**luxS S-ribosylhomocysteine lyase in Vibrio parahaemolyticus**

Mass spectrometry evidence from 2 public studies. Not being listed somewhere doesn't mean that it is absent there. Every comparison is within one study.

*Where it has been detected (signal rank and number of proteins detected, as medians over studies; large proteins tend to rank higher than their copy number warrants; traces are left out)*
• cultured cells; #540 of 2200 (1 study)
• biofilm; #570 of 1600 (1 study)

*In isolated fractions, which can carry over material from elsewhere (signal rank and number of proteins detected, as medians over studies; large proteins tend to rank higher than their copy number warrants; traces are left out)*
• cultured cells, culture medium; #240 of 1200 (1 study)